## CFL2, Cofilin-2 in Homo sapiens (entries 1 to 244 of 978)

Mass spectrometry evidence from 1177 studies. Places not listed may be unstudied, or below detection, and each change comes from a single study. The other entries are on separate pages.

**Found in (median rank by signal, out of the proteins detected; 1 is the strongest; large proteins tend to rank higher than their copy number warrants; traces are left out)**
  cholangiocytes  #71 of 7500 (1 study)
  MAST109 cells  #92 of 8700 (1 study)
  KCNR cells  #96 of 8700 (1 study)
  BJ fibroblasts  #57 of 2500 (1 study)
  Mast97 cells  #110 of 8700 (1 study)
  head and neck squamous cell carcinoma tumor  #150 of 9200 (1 study)
  soleus muscle  #110 of 4700 (2 studies, 95 to 120)
  HPNE cells  #130 of 4900 (1 study)
  type 2 skeletal muscle fibers  #83 of 1900 (1 study)
  type 1 skeletal muscle fibers  #83 of 1900 (1 study)
  astrocytes  #120 of 4000 (3 studies, 95 to 2000)
  SEM cells  #180 of 8100 (1 study)
  fibroblasts (Homo sapiens with human cytomegalovirus)  #180 of 6600 (1 study)
  skeletal muscle fibers  #100 of 2200 (7 studies, 71 to 920)
  interventricular septum  #170 of 5400 (1 study)
  DU145 cells  #180 of 6200 (2 studies, 67 to 300)
  medulla oblongata  #130 of 2900 (1 study)
  skeletal muscle  #110 of 2100 (17 studies, middle half 100 to 140)
  VL-17A cells  #200 of 6100 (1 study)
  occipital cortex  #180 of 3800 (1 study)
  muscle-tendon tissue  #160 of 3000 (1 study)
  endometrium  #190 of 4000 (1 study)
  temporal lobe  #180 of 3800 (1 study)
  left ventricle myocardium  #180 of 2700 (3 studies, 180 to 410)
  lung microvascular endothelial cells  #240 of 4600 (1 study)
  KURAMOCHI cells  #250 of 5100 (1 study)
  gingival fibroblasts (Homo sapiens with Human alphaherpesvirus 1)  #260 of 5200 (1 study)
  parietal cortex  #230 of 3700 (1 study)
  left ventricle  #270 of 5000 (5 studies, 140 to 330)
  right ventricle myocardium  #200 of 2600 (1 study)
  HFFF-TERT fibroblasts (Homo sapiens with human cytomegalovirus)  #310 of 5800 (1 study)
  brain microvascular endothelial cells  #290 of 4900 (5 studies, 220 to 1200)
  OCI cells  #210 of 2600 (1 study)
  mammary epithelial and breast cancer cell lines  #290 of 4300 (1 study)
  left atrium  #330 of 5300 (1 study)
  HFFF-TERT fibroblasts (Homo sapiens with Human betaherpesvirus 5)  #380 of 7000 (2 studies, 320 to 430)
  articular chondrocytes  #390 of 7200 (1 study)
  brain  #320 of 4900 (4 studies, 180 to 1300)
  telencephalic organoids  #360 of 5900 (1 study)
  BEAS-2B cells  #350 of 5100 (2 studies, 280 to 410)
  CHME3 cells  #310 of 3800 (1 study)
  heart left ventricle  #280 of 3100 (5 studies, 220 to 350)
  olfactory neuroepithelial cells  #270 of 2900 (1 study)
  ES-2 cells  #360 of 4800 (1 study)
  right atrium  #380 of 5200 (2 studies, 310 to 450)
  2-cell embryo  #410 of 6100 (1 study)
  Hs68 cells  #190 of 1200 (1 study)
  germinal vesicle oocytes  #440 of 6000 (1 study)
  thoracic aorta  #460 of 6800 (1 study)
  anterior lens capsule  #420 of 5500 (1 study)
  anus  #290 of 2600 (1 study)
  HFFF-TERT fibroblasts  #470 of 6900 (2 studies, 130 to 820)
  white matter  #260 of 2000 (6 studies, 160 to 1300)
  bone marrow mesenchymal progenitor cells  #350 of 3500 (1 study)
  bile  #270 of 2000 (2 studies, 140 to 400)
  brainstem  #380 of 4000 (1 study)
  tonsil  #280 of 2200 (1 study)
  HFFF-TERT fibroblasts (Homo sapiens with Vaccinia virus)  #520 of 6900 (2 studies, 130 to 910)
  occipital artery  #400 of 4200 (1 study)
  seminal vesicle  #270 of 1800 (1 study)
  frontal cortex  #380 of 3500 (6 studies, 48 to 960)
  dermal microvascular endothelial cells  #530 of 6700 (2 studies, 100 to 950)
  neuroepithelial stem cells  #370 of 3200 (1 study)
  femoral artery  #390 of 3600 (1 study)
  vertebral bone marrow  #180 of 760 (1 study)
  NIH:OVCAR-3 cells  #460 of 4900 (1 study)
  substantia nigra  #370 of 3200 (4 studies, 320 to 410)
  urinary bladder  #440 of 4600 (1 study)
  differentiated neurons  #380 of 3200 (1 study)
  heart  #360 of 2800 (5 studies, 310 to 770)
  iPSC-derived midbrain dopaminergic neurons  #560 of 6800 (2 studies, 36 to 1100)
  IMR-90 cells  #590 of 7500 (1 study)
  right atrial appendage  #430 of 3900 (1 study)
  motor cortex  #380 of 3000 (1 study)
  IGROV1 cells  #490 of 5200 (1 study)
  JHOC-5 cells  #580 of 6900 (2 studies, 480 to 680)
  premotor cortex  #430 of 3700 (1 study)
  skin fibroblasts  #440 of 3800 (7 studies, 180 to 910)
  QBI-293 cells  #600 of 7000 (1 study)
  cultured adipocytes  #560 of 6000 (1 study)
  ovary  #440 of 3600 (2 studies, 300 to 590)
  OVCAR-8 cells  #590 of 6000 (3 studies, 400 to 600)
  SaOS-2 cells  #560 of 5400 (2 studies, 500 to 620)
  iPSC-derived dopaminergic neurons  #720 of 8800 (1 study)
  colorectal tumor  #600 of 6100 (3 studies, 120 to 2000)
  COR-L24 cells  #720 of 8500 (1 study)
  primary hepatocytes  #550 of 4900 (3 studies, 550 to 640)
  myocardium  #420 of 2800 (1 study)
  hTERT RPE-1 cells  #670 of 7100 (3 studies, 530 to 1100)
  double-positive cells  #610 of 5800 (1 study)
  osteoblasts  #680 of 7100 (1 study)
  hepatocytes  #480 of 3500 (7 studies, 260 to 1400)
  brain endothelial cells  #750 of 8500 (1 study)
  placenta  #410 of 2500 (1 study)
  Flp-In 293 cells  #720 of 7700 (1 study)
  prostate  #410 of 2500 (4 studies, 380 to 2000)
  PANC-1 and stellate cell co-culture  #390 of 2200 (1 study)
  dermal fibroblasts  #610 of 5300 (10 studies, middle half 460 to 880)
  cerebellum  #520 of 3700 (5 studies, 190 to 1200)
  cardiac organoids  #620 of 5200 (2 studies, 390 to 850)
  myoblasts (Homo sapiens with Zika virus)  #490 of 3300 (1 study)
  SK-MEL-2 cells  #700 of 6600 (1 study)
  HMEC-1 cells  #500 of 3300 (1 study)
  HCA2 fibroblasts  #390 of 2000 (1 study)
  TIG-3 cells  #720 of 6700 (1 study)
  cardiac endothelial cells  #810 of 8400 (1 study)
  liver endothelial cells  #820 of 8400 (1 study)
  dental pulp stem cells  #590 of 4400 (1 study)
  sensorimotor cortex  #500 of 3200 (1 study)
  glioblastoma tumor  #500 of 3100 (1 study)
  C-33 A cells  #330 of 1400 (1 study)
  EA.hy926 cells  #800 of 7900 (2 studies, 440 to 1200)
  hepatocyte spheroids  #510 of 3200 (3 studies, 140 to 850)
  SK-N-BE(2)-C cells  #620 of 4700 (1 study)
  EBC-1 cells  #640 of 5000 (2 studies, 65 to 1200)
  cancer-associated fibroblasts  #750 of 6700 (2 studies, 740 to 760)
  retina  #590 of 4100 (2 studies, 130 to 1100)
  iPSC-derived astrocytes (Homo sapiens with JC polyomavirus)  #810 of 7600 (1 study)
  dorsolateral prefrontal cortex  #500 of 2800 (1 study)
  HK-2 cells  #630 of 4600 (2 studies, 630 to 640)
  naive pluripotent stem cells  #610 of 4300 (1 study)
  cerebellar cortex  #360 of 1500 (1 study)
  mitral valve  #410 of 1900 (2 studies, 310 to 510)
  iPSC-derived retinal pigment epithelium  #830 of 7600 (1 study)
  BJ-5ta cells  #770 of 6400 (1 study)
  HFFF2 cells  #780 of 6700 (1 study)
  mesenchymal stem cells  #760 of 6300 (3 studies, 540 to 1900)
  myoblasts  #500 of 2700 (2 studies, 460 to 530)
  temporal artery  #630 of 4200 (1 study)
  GAMG cells  #820 of 7000 (2 studies, 720 to 920)
  pancreatic stellate cells  #500 of 2600 (2 studies, 230 to 780)
  SiHa cells  #370 of 1400 (1 study)
  neurons  #760 of 5800 (1 study)
  A2780 cells  #860 of 7300 (3 studies, 700 to 1100)
  lung endothelial cells  #930 of 8500 (1 study)
  testis  #630 of 3900 (2 studies, 450 to 820)
  kidney endothelial cells  #940 of 8500 (1 study)
  LPS141 cells  #830 of 6600 (1 study)
  blood outgrowth endothelial cells  #940 of 8300 (1 study)
  choroid plexus organoids  #820 of 6300 (1 study)
  infrarenal aorta  #500 of 2300 (1 study)
  iPSC-derived cardiomyocytes  #810 of 6000 (7 studies, 400 to 3300)
  RD cells  #920 of 7700 (2 studies, 540 to 1300)
  HMC3 cells  #940 of 8100 (2 studies, 890 to 990)
  NCI-H2030 cells  #790 of 5600 (2 studies, 760 to 830)
  DAOY cells  #820 of 5900 (2 studies, 760 to 870)
  myotubes  #530 of 2500 (3 studies, 340 to 560)
  adipose-derived stem cells  #600 of 3100 (1 study)
  lens  #320 of 880 (2 studies, 290 to 350)
  liver  #750 of 4800 (18 studies, middle half 400 to 930)
  OV81.2 cells  #920 of 7200 (1 study)
  middle temporal gyrus  #620 of 3200 (1 study)
  HepG2 cells  #850 of 6200 (19 studies, middle half 670 to 1300)
  endometrial stromal cells  #390 of 1300 (1 study)
  hCMEC/D3 cells  #810 of 5500 (2 studies, 510 to 1100)
  endothelial colony forming cells  #1000 of 8300 (1 study)
  OVSAHO cells  #780 of 5000 (1 study)
  LX-2 cells  #950 of 7300 (2 studies, 870 to 1000)
  HEK293 Flp-In cells  #1000 of 8400 (1 study)
  stem cell-derived cardiomyocyte aggregates  #700 of 4000 (1 study)
  Huh1 cells  #860 of 5900 (2 studies, 790 to 920)
  HEK293T cells (Homo sapiens with Severe acute respiratory syndrome coronavirus 2)  #820 of 5200 (1 study)
  induced neurons  #870 of 5900 (5 studies, 560 to 1700)
  meninges  #560 of 2400 (1 study)
  SK-MEL-239 cells  #780 of 4700 (1 study)
  coronary artery  #340 of 880 (1 study)
  appendix  #520 of 2000 (1 study)
  colon submucosa/wall  #630 of 3000 (1 study)
  mesangial cells  #960 of 6800 (1 study)
  fibroblasts  #880 of 5700 (6 studies, 480 to 1900)
  A549-hACE2 cells (Homo sapiens with Severe acute respiratory syndrome coronavirus 2)  #960 of 6700 (1 study)
  U-87 MG cells  #1000 of 7400 (3 studies, 940 to 1200)
  retinal pigment epithelium  #1000 of 7100 (1 study)
  SK-HEP-1 cells  #710 of 3600 (1 study)
  A549-hACE2 cells  #980 of 6700 (1 study)
  teratoma  #700 of 3400 (1 study)
  A549 cells (Homo sapiens with Severe acute respiratory syndrome coronavirus 2)  #770 of 4100 (4 studies, 77 to 860)
  SGBS preadipocytes  #620 of 2600 (1 study)
  aortic valve  #750 of 3800 (1 study)
  differentiated neural progenitor cells  #940 of 5900 (1 study)
  skeletal muscle interstitial fluid  #240 of 380 (1 study)
  SK-MEL-147 cells  #1100 of 8000 (1 study)
  aortic endothelial cells  #980 of 6100 (2 studies, 850 to 1100)
  meibomian gland carcinoma cells  #770 of 3800 (1 study)
  thyroid  #570 of 2000 (2 studies, 340 to 810)
  A1847 cells  #840 of 4400 (1 study)
  PC-3 cells  #970 of 5800 (8 studies, middle half 780 to 1100)
  NCI-H1650 cells  #740 of 3300 (1 study)
  T-REx-293 cells  #1100 of 7100 (2 studies, 960 to 1200)
  carotid artery  #460 of 1300 (2 studies, 190 to 740)
  glioblastoma  #760 of 3400 (8 studies, middle half 690 to 890)
  pericytes  #1000 of 6500 (1 study)
  iris  #680 of 2800 (1 study)
  BT40 cells  #890 of 4600 (1 study)
  fibroblasts (Homo sapiens with Human betaherpesvirus 5)  #1100 of 6900 (1 study)
  placenta barrier model  #1100 of 7000 (1 study)
  neural progenitor cells  #1100 of 6500 (4 studies, 580 to 1300)
  adrenal gland  #1100 of 6300 (3 studies, 710 to 2300)
  A549 cells  #1000 of 6200 (32 studies, middle half 730 to 1400)
  SK-OV-3 cells  #780 of 3400 (6 studies, 490 to 1500)
  MIA PaCa-2 cells  #950 of 5100 (13 studies, middle half 760 to 1300)
  PANC-1 cells  #970 of 5300 (9 studies, middle half 550 to 1100)
  Flp-In T-REx 293 cells  #1200 of 8300 (1 study)
  HAP1 cells  #1100 of 7100 (11 studies, middle half 850 to 1400)
  pericytes (Homo sapiens with Human immunodeficiency virus 1 with Severe acute respiratory syndrome coronavirus 2)  #1100 of 6500 (1 study)
  pericytes (Homo sapiens with Severe acute respiratory syndrome coronavirus 2)  #1100 of 6500 (1 study)
  RPE1 cells  #830 of 3800 (4 studies, 460 to 1100)
  MRC-5 cells  #920 of 4700 (2 studies, 490 to 1400)
  Hep3B2.1-7 cells  #1100 of 6600 (1 study)
  Purkinje cells  #800 of 3400 (1 study)
  SH-SY5Y cells  #1200 of 7300 (14 studies, middle half 370 to 1500)
  CHLA-266 cells  #720 of 2700 (1 study)
  cerebral organoids  #1000 of 5400 (9 studies, middle half 810 to 1500)
  iPSC-derived myoblasts  #1000 of 5700 (1 study)
  blastocyst  #1100 of 5800 (1 study)
  iPSC-derived neurons  #1100 of 6600 (5 studies, 650 to 2600)
  HPAF-II cells  #860 of 3800 (2 studies, 140 to 1600)
  WM239A cells  #1200 of 7200 (1 study)
  adipocytes  #860 of 3700 (2 studies, 300 to 1400)
  HFF-1 cells  #960 of 4700 (4 studies, 320 to 1300)
  pancreatic cancer cells  #1100 of 6300 (3 studies, 540 to 1800)
  A549 cells (Homo sapiens with Influenza A virus)  #1200 of 7100 (4 studies, 840 to 2700)
  cartilage chondrocytes  #780 of 3100 (1 study)
  HFF-1 cells (Homo sapiens with Monkeypox virus)  #780 of 3000 (1 study)
  hippocampus  #920 of 4100 (4 studies, 570 to 2600)
  cardiac microtissue  #820 of 3300 (1 study)
  SKOV3-IP1 cells  #1100 of 6300 (1 study)
  bone marrow mesenchymal stromal cells  #990 of 4800 (2 studies, 870 to 1100)
  KGN cells  #910 of 4100 (3 studies, 610 to 990)
  brain organoids (Homo sapiens with Oropouche virus)  #1000 of 5200 (1 study)
  ARPE-19 cells  #1300 of 8300 (1 study)
  HEK293 cells  #1100 of 5400 (51 studies, middle half 760 to 1400)
  carotid atherosclerotic plaque  #800 of 3000 (2 studies, 740 to 860)
  NP/inner annulus fibrosus  #460 of 990 (1 study)
  A549 cells (Homo sapiens with Influenza B virus)  #1100 of 5300 (1 study)
  cerebral cortex  #1100 of 5500 (5 studies, 810 to 1300)
  OMM2.5 cells  #840 of 3400 (1 study)
  LNCaP AI cells  #1200 of 6700 (1 study)
  HUVEC  #1200 of 6300 (6 studies, 770 to 1300)
  high-grade glioma  #860 of 3500 (2 studies, 620 to 1100)
  HEK293T cells  #1100 of 5200 (47 studies, middle half 750 to 1400)
  luminal progenitor cells  #1100 of 5800 (1 study)
  bone marrow mesenchymal stem cells  #1100 of 5500 (2 studies, 950 to 1300)
  U251 cells  #1100 of 5400 (3 studies, 880 to 1400)